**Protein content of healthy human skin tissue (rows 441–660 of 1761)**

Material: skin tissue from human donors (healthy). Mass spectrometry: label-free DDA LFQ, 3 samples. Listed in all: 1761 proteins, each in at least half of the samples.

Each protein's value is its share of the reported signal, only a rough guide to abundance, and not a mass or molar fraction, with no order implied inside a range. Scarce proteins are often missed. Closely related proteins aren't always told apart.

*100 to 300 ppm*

| symbol | protein |
| --- | --- |
| ACTN2 | Alpha-actinin-2 |
| ADD1 | Alpha-adducin |
| ADIRF | Adipogenesis regulatory factor |
| AKR1C1 | Aldo-keto reductase family 1 member C1 |
| ALAD | Delta-aminolevulinic acid dehydratase |
| ALDH7A1 | Alpha-aminoadipic semialdehyde dehydrogenase |
| ANP32A/ANP32D/ANP32CP | Acidic leucine-rich nuclear phosphoprotein 32 family member A |
| ANXA11 | Annexin A11 |
| ANXA8L1 | Annexin A8-like protein 1 |
| AP2A1 | AP-2 complex subunit alpha-1 |
| ARF1/ARF3 | ADP-ribosylation factor 1 |
| ARF5 | ADP-ribosylation factor 5 |
| ARHGAP1 | Rho GTPase-activating protein 1 |
| ARHGDIB | Rho GDP-dissociation inhibitor 2 |
| ARPC2 | Actin-related protein 2/3 complex subunit 2 |
| ATL3 | Atlastin-3 |
| ATP2B4/ATP2B3/ATP2B2 | Plasma membrane calcium-transporting ATPase 4 |
| ATP5F1C | ATP synthase F(1) complex subunit gamma, mitochondrial |
| ATP6V1A | V-type proton ATPase catalytic subunit A |
| ATP6V1B2 | V-type proton ATPase subunit B, brain isoform |
| B2M | Beta-2-microglobulin |
| BCAP31 | B-cell receptor-associated protein 31 |
| BLMH | Bleomycin hydrolase |
| C4BPA | C4b-binding protein alpha chain |
| C9 | Complement component C9 |
| CALD1/PPFIA1/PPFIA2 | Caldesmon |
| CAPN2 | Calpain-2 catalytic subunit |
| CAPNS1 | Calpain small subunit 1 |
| CAPZA2 | F-actin-capping protein subunit alpha-2 |
| CCT5 | T-complex protein 1 subunit epsilon |
| CCT7 | T-complex protein 1 subunit eta |
| CD36 | Platelet glycoprotein 4 |
| CD44 | CD44 antigen |
| CD59 | CD59 glycoprotein |
| CD81 | CD81 antigen |
| CDC42/RHOQ/RHOJ | Cell division control protein 42 homolog |
| CKB | Creatine kinase B-type |
| COL15A1 | Collagen alpha-1(XV) chain |
| COL18A1 | Collagen alpha-1(XVIII) chain |
| COL4A2 | Collagen alpha-2(IV) chain |
| COMT | Catechol O-methyltransferase |
| COPA | Coatomer subunit alpha |
| COPB1 | Coatomer subunit beta |
| COPB2 | Coatomer subunit beta' |
| COX4I1 | Cytochrome c oxidase subunit 4 isoform 1, mitochondrial |
| COX5B | Cytochrome c oxidase subunit 5B, mitochondrial |
| CRAT | Carnitine O-acetyltransferase |
| CRYAB | Alpha-crystallin B chain |
| CST6 | Cystatin-M |
| CTNNB1 | Catenin beta-1 |
| CTNND1 | Catenin delta-1 |
| CTTN | Src substrate cortactin |
| CYB5R1 | NADH-cytochrome b5 reductase 1 |
| DCTN2 | Dynactin subunit 2 |
| DDB1 | DNA damage-binding protein 1 |
| DDX39B | Spliceosome RNA helicase DDX39B |
| DECR1 | 2,4-dienoyl-CoA reductase [(3E)-enoyl-CoA-producing], mitochondrial |
| DLD | Dihydrolipoyl dehydrogenase, mitochondrial |
| DSTN | Destrin |
| ECHS1 | Enoyl-CoA hydratase, mitochondrial |
| EEF1B2 | Elongation factor 1-beta |
| EEF1D | Elongation factor 1-delta |
| EHD1 | EH domain-containing protein 1 |
| EHD4 | EH domain-containing protein 4 |
| EIF3A | Eukaryotic translation initiation factor 3 subunit A |
| EIF3B | Eukaryotic translation initiation factor 3 subunit B |
| EIF4G1/EIF4G3 | Eukaryotic translation initiation factor 4 gamma 1 |
| EPB41 | Protein 4.1 |
| EPRS1 | Bifunctional glutamate/proline--tRNA ligase |
| ESD | S-formylglutathione hydrolase |
| ESYT1 | Extended synaptotagmin-1 |
| ETFA | Electron transfer flavoprotein subunit alpha, mitochondrial |
| FABP7 | Fatty acid-binding protein, brain |
| FAM180B | Protein FAM180B |
| FH | Fumarate hydratase, mitochondrial |
| FHL1 | Four and a half LIM domains protein 1 |
| FKBP1A | Peptidyl-prolyl cis-trans isomerase FKBP1A |
| GDI1 | Rab GDP dissociation inhibitor alpha |
| GLO1 | Lactoylglutathione lyase |
| GLOD4 | Glyoxalase domain-containing protein 4 |
| GLRX3 | Glutaredoxin-3 |
| GNG12 | Guanine nucleotide-binding protein G(I)/G(S)/G(O) subunit gamma-12 |
| GOT1 | Aspartate aminotransferase, cytoplasmic |
| GOT2 | Aspartate aminotransferase, mitochondrial |
| GSTK1 | Glutathione S-transferase kappa 1 |
| GSTM3 | Glutathione S-transferase Mu 3 |
| H2AZ2/H2AZ1/H2AC1/… | Histone H2A.V |
| HADH | Hydroxyacyl-coenzyme A dehydrogenase, mitochondrial |
| HDGF | Hepatoma-derived growth factor |
| HK1/HKDC1 | Hexokinase-1 |
| HNRNPF | Heterogeneous nuclear ribonucleoprotein F |
| HNRNPR | Heterogeneous nuclear ribonucleoprotein R |
| HNRNPUL2 | Heterogeneous nuclear ribonucleoprotein U-like protein 2 |
| HP1BP3 | Heterochromatin protein 1-binding protein 3 |
| HRG | Histidine-rich glycoprotein |
| HSD17B10 | 3-hydroxyacyl-CoA dehydrogenase type-2 |
| HSD17B4 | Peroxisomal multifunctional enzyme type 2 |
| HSPA2 | Heat shock-related 70 kDa protein 2 |
| HSPE1 | 10 kDa heat shock protein, mitochondrial |
| ILF2 | Interleukin enhancer-binding factor 2 |
| IMMT | MICOS complex subunit MIC60 |
| IQGAP2 | Ras GTPase-activating-like protein IQGAP2 |
| ITGB4 | Integrin beta-4 |
| KHSRP | Far upstream element-binding protein 2 |
| LASP1 | LIM and SH3 domain protein 1 |
| LRP1 | Prolow-density lipoprotein receptor-related protein 1 |
| LRPPRC | Leucine-rich PPR motif-containing protein, mitochondrial |
| LTA4H | Leukotriene A-4 hydrolase |
| MAPK1 | Mitogen-activated protein kinase 1 |
| MARCKS | Myristoylated alanine-rich C-kinase substrate |
| ME1 | NADP-dependent malic enzyme |
| MIF | Macrophage migration inhibitory factor |
| MPZ | Myelin protein P0 |
| MTCH2 | Mitochondrial carrier homolog 2 |
| MYH10 | Myosin-10 |
| MYH14 | Myosin-14 |
| MYL11 | Myosin regulatory light chain 11 |
| MYL12A/MYL12B | Myosin regulatory light chain 12A |
| NACA/NACA4P | Nascent polypeptide-associated complex subunit alpha |
| NAMPT | Nicotinamide phosphoribosyltransferase |
| NAPA/NAPB | Alpha-soluble NSF attachment protein |
| NDRG1 | Protein NDRG1 |
| NDUFS1 | NADH-ubiquinone oxidoreductase 75 kDa subunit, mitochondrial |
| NIBAN2 | Protein Niban 2 |
| NID1 | Nidogen-1 |
| NONO | Non-POU domain-containing octamer-binding protein |
| NPEPPS/NPEPPSL1 | Puromycin-sensitive aminopeptidase |
| NSFL1C | NSFL1 cofactor p47 |
| OGDH/OGDHL | 2-oxoglutarate dehydrogenase complex component E1 |
| OTUB1 | Ubiquitin thioesterase OTUB1 |
| PABPC1/PABPC3/PABPC1L/… | Polyadenylate-binding protein 1 |
| PCOLCE | Procollagen C-endopeptidase enhancer 1 |
| PDLIM1 | PDZ and LIM domain protein 1 |
| PHB2 | Prohibitin-2 |
| PNP | Purine nucleoside phosphorylase |
| POF1B | Protein POF1B |
| PPA1 | Inorganic pyrophosphatase |
| PPP1CA | Serine/threonine-protein phosphatase PP1-alpha catalytic subunit |
| PPP2CA/PPP2CB | Serine/threonine-protein phosphatase 2A catalytic subunit alpha isoform |
| PRDX3 | Thioredoxin-dependent peroxide reductase, mitochondrial |
| PREP | Prolyl endopeptidase |
| PSAP | Prosaposin |
| PSMA1 | Proteasome subunit alpha type-1 |
| PSMA4 | Proteasome subunit alpha type-4 |
| PSMA7/PSMA8 | Proteasome subunit alpha type-7 |
| PSMB1 | Proteasome subunit beta type-1 |
| PSMB4 | Proteasome subunit beta type-4 |
| PSMC2 | 26S proteasome regulatory subunit 7 |
| PSMC3 | 26S proteasome regulatory subunit 6A |
| PSMD1 | 26S proteasome non-ATPase regulatory subunit 1 |
| PSMD11 | 26S proteasome non-ATPase regulatory subunit 11 |
| PSMD2 | 26S proteasome non-ATPase regulatory subunit 2 |
| PSME1 | Proteasome activator complex subunit 1 |
| PTGES3 | Prostaglandin E synthase 3 |
| PTMA | Prothymosin alpha |
| RAB11B/RAB11A | Ras-related protein Rab-11B |
| RAB14 | Ras-related protein Rab-14 |
| RAB2A | Ras-related protein Rab-2A |
| RAB5C | Ras-related protein Rab-5C |
| RAC2 | Ras-related C3 botulinum toxin substrate 2 |
| RAD23B | UV excision repair protein RAD23 homolog B |
| RBMX/RBMXL2/CBLL1/… | RNA-binding motif protein, X chromosome |
| REEP5 | Receptor expression-enhancing protein 5 |
| RPL11 | Large ribosomal subunit protein uL5 |
| RPL13 | Large ribosomal subunit protein eL13 |
| RPL17 | Large ribosomal subunit protein uL22 |
| RPL18 | Large ribosomal subunit protein eL18 |
| RPL22 | Large ribosomal subunit protein eL22 |
| RPL26 | Large ribosomal subunit protein uL24 |
| RPL27 | Large ribosomal subunit protein eL27 |
| RPL3/RPL3L | Large ribosomal subunit protein uL3 |
| RPL30 | Large ribosomal subunit protein eL30 |
| RPL4 | Large ribosomal subunit protein uL4 |
| RPL6 | Large ribosomal subunit protein eL6 |
| RPL8 | Large ribosomal subunit protein uL2 |
| RPL9 | Large ribosomal subunit protein uL6 |
| RPN2 | Dolichyl-diphosphooligosaccharide--protein glycosyltransferase subunit 2 |
| RPS13 | Small ribosomal subunit protein uS15 |
| RPS15A | Small ribosomal subunit protein uS8 |
| RPS16 | Small ribosomal subunit protein uS9 |
| RPS17 | Small ribosomal subunit protein eS17 |
| RPS19 | Small ribosomal subunit protein eS19 |
| RPS20 | Small ribosomal subunit protein uS10 |
| RPS28 | Small ribosomal subunit protein eS28 |
| RPS7 | Small ribosomal subunit protein eS7 |
| RTCB | RNA-splicing ligase RtcB homolog |
| S100A16 | Protein S100-A16 |
| SAMHD1 | Deoxynucleoside triphosphate triphosphohydrolase SAMHD1 |
| SDHA | Succinate dehydrogenase [ubiquinone] flavoprotein subunit, mitochondrial |
| SERBP1 | SERPINE1 mRNA-binding protein 1 |
| SERPINB1/SERPINI2 | Leukocyte elastase inhibitor |
| SET/SETSIP | Protein SET |
| SFPQ | Splicing factor, proline- and glutamine-rich |
| SFXN3 | Sideroflexin-3 |
| SH3BGRL3 | SH3 domain-binding glutamic acid-rich-like protein 3 |
| SH3GLB1 | Endophilin-B1 |
| SLC25A3 | Solute carrier family 25 member 3 |
| SOD2 | Superoxide dismutase [Mn], mitochondrial |
| SPRR1B | Cornifin-B |
| SPTBN2 | Spectrin beta chain, non-erythrocytic 2 |
| SRI | Sorcin |
| SUB1 | Activated RNA polymerase II transcriptional coactivator p15 |
| SUCLG2 | Succinate--CoA ligase [GDP-forming] subunit beta, mitochondrial |
| TCP1 | T-complex protein 1 subunit alpha |
| TECR | Very-long-chain enoyl-CoA reductase |
| TGM3 | Protein-glutamine gamma-glutamyltransferase E |
| TMEM43 | Transmembrane protein 43 |
| TMOD3/TMOD2 | Tropomodulin-3 |
| TMPO | Lamina-associated polypeptide 2, isoforms beta/gamma |
| TNC | Tenascin |
| TNKS1BP1 | 182 kDa tankyrase-1-binding protein |
| TNPO1 | Transportin-1 |
| TRIM28 | Transcription intermediary factor 1-beta |
| TUBB6 | Tubulin beta-6 chain |
| UBE2N/UBE2NL | Ubiquitin-conjugating enzyme E2 N |
| USP5 | Ubiquitin carboxyl-terminal hydrolase 5 |
| VCAN | Versican core protein |
| VPS35 | Vacuolar protein sorting-associated protein 35 |
| XRCC5 | X-ray repair cross-complementing protein 5 |
| YWHAH | 14-3-3 protein eta |